SSHG_02071, Uncharacterized protein, Streptomyces albus [D6B451]

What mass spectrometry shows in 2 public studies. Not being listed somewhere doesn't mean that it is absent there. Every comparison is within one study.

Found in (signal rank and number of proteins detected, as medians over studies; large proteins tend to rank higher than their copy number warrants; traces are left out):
- cultured cells [#1200 of 2200 (1 study)]

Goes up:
- 1 copy of CYP119 vs control strain without CYP119 — Streptomyces albus cultures grown in test tubes for 1 day — quantified only in 1 copy (n=6)
- 3 copies of CYP119 vs control strain without CYP119 — Streptomyces albus cultures grown in test tubes for 1 day — quantified only in 3 copies (n=6)